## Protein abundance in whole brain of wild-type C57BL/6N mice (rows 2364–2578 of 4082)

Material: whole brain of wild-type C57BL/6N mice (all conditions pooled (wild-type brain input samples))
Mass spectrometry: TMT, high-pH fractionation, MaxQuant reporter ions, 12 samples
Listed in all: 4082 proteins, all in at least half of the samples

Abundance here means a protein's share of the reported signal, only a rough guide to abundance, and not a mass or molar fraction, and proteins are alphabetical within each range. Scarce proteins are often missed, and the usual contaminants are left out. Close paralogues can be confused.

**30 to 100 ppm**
Aamdc
Abcf1
Actr10
Adam23
Adam9
Agap2
Aip
Aldh1a7
Amer2
Ampd3
Aox1
Ap3m2
Ap3s2
Aplp2
Aprt
Arfgef2
Arhgap21
Arhgef1
Arl6ip5
Arxes2/Arxes1
Atp11a
Bax
Bckdha
Bud31
C1qa
C2cd2l
Cacna1d
Camkk2
Cars1
Casp3
Ccdc28a
Ccny
Cdc5l
Cdk5rap3
Cdkn1b
Celf1
Clec2l
Cmas
Cnpy3
Cntnap2
Cops8
Coro7
Cpm
Cracdl
Csdc2
Cul3
Cyb5r1
Cyp46a1
Dcaf7
Dclk2
Dhx15
Dnaja3
Dnajc7
Dock4
Dpp10
Drg1
Dyrk1a/Dyrk1b
Ehd4
Eif1ax/Eif1a
Eif6
Elmod1
Endod1
Enpp6
Erap1
Ethe1
Exoc7
Faf2
Fam114a1
Fbxo4
Fdx2
Fis1
Fkbp8
Fmr1
Fstl1
Fuca1
Gbp6
Gcat
Golga5
Golim4
Gria3
Gripap1
Hcfc1
Hikeshi
Hmgn3
Hmgn5
Ift140
Inf2
Kctd16
Kif1c
Kif3b
Lactb
Lamb2
Lamtor5
Lgals3bp
Lrba
Luc7l3
Mal2
Mapk9
Mark2
Mblac2
Mdp1
Me3
Megf9
Mettl26
Mgmt
Mme
Mrpl24
Mrpl43
Mrpl47
Mrps30
Msrb2
Mtmr2
Nop58
Npl
Nras
Nrbp1
Nrdc
Nrgn
Nt5c3a
Nucks1
Nudt11/Nudt10
Nudt2
Opa3
Osbpl2
Pacsin3
Pck2
Pcyt2
Pef1
Pgm5
Pgrmc2
Phldb1
Pi4ka
Pitpnb
Pitpnc1
Pkp4
Plcb4
Plgrkt
Plod3
Pmpcb
Ppm1h
Ppp1ca
Ppp1r14a
Ppp1r17
Prkag1
Prpf4
Ptpn9
Pttg1ip
Purg
Rab3b
Rab9a
Rcc1
Rdh11
Reep1
Rhot1
Rmdn3
Rnf214
Rnf40
Rpap3
Rpl22l1
Rps21
Rps26
RtcA
Sart3
Scrib
Sec24a
Serpina1e
Skt
Slc1a4
Slc2a3
Slc39a10
Slc8a1
Sltm
Smap
Smarce1
Smpd1
Snrpe
Snx18
Snx9
Specc1
Srp14
Srp54
Ssbp1
Ssrp1
Stk3
Strn4
Stx16
Stxbp6
Sun2
Sympk
Synpo2
Tia1
Timm10
Tmx2
Trappc11
Trim25
Trmt112
Ttc7b
Uba6
Ubr4
Ufl1
Ufm1
Uqcc1
Usp15
Usp47
Usp7
Vac14
Vps11
Vps18
Vps33a
Vps36
Vps45
Wdr54
Zbtb8os
Zc3h7b
Znfx1